# Itgb3, Integrin beta-3 in Rattus norvegicus

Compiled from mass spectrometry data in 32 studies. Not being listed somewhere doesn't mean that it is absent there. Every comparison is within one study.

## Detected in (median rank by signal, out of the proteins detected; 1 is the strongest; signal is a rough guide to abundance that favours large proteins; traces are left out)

• blood — no. 39 of 1400 (1 study)
• spleen — no. 480 of 2600 (1 study)
• left atrium — no. 1200 of 5600 (1 study)
• astrocytes — no. 1000 of 3700 (1 study)
• biotube graft — no. 740 of 1600 (1 study)
• lung — no. 1400 of 5100 (3 studies, 1300 to 1600)
• right atrium — no. 1600 of 5700 (1 study)
• right ventricle — no. 1700 of 5300 (1 study)
• liver — no. 1400 of 3400 (11 studies, middle half 1100 to 1600)
• cochlea — no. 1200 of 2000 (1 study)
• NR8383 cells — no. 2200 of 6000 (1 study)
• primitive heart tube — no. 2700 of 7100 (1 study)
• left ventricle — no. 2500 of 5400 (1 study)
• cardiac fibroblasts — no. 1800 of 2800 (1 study)
• heart — no. 3100 of 6700 (1 study)
• heart left ventricle — no. 2600 of 3900 (1 study)
• spinal cord — no. 3500 of 6000 (2 studies, 3400 to 3700)
• glomerulus — no. 4000 of 6200 (1 study)
• heart primordium — no. 4600 of 7200 (1 study)
• bone marrow mesenchymal stromal cells — no. 4900 of 7300 (1 study)

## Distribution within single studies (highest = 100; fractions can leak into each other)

• spleen 100, lung 22, liver 19, heart 11
• lung 100

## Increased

• left ventricular myocardium of adult male Sprague-Dawley rats; 4 h after 13.5 min ischemia-reperfusion vs early time point, without preconditioning: 4.8x (n=8)
• lung tissue of rats; 3 h after oleic acid vs before treatment: 2.2x (n=3)
• lung tissue of rats; 6 h after oleic acid vs before treatment: 1.6x (n=3)
• neonatal rat ventricular myocytes in culture; Tbx18 transduction vs GFP transduction: 2x (n=5)
• rat primary oligodendrocyte precursor cells differentiated into oligodendrocytes in culture for 72 h after siRNA electroporation; Fbxw7 siRNA knockdown vs non-targeting control siRNA: 2.9x (n=5)
• spinal cord of adult Sprague-Dawley rats; cryoapplication spinal cord injury site vs intact (15 h): 4.8x (n=2)

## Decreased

• angiotumoroids of primary rat breast tumor cells co-cultured with adipose-derived microvascular fragments in low-attachment culture vs spheroids of rat adipose-derived microvascular fragments grown in low-attachment culture; angiotumoroid (tumor cells plus microvascular fragments) vs microvascular fragment spheroid: 4x (n=4)
• left ventricular myocardium of adult male Sprague-Dawley rats; ischemic preconditioning vs no preconditioning, 4 h after reperfusion from 13.5 min ischemia: 3.3x (n=8)

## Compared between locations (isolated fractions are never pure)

• femoral bone tissue of rats; defect callus with scaffold vs contralateral bone, non-diabetic rats, 21 days: 1.8x lower (n=4)
• femoral bone tissue of rats; defect callus with scaffold vs contralateral bone, diabetic rats, 21 days: 2.6x lower (n=4)
• Rattus norvegicus; kidney vs lung: 4.4x lower (n=8, technical repeats)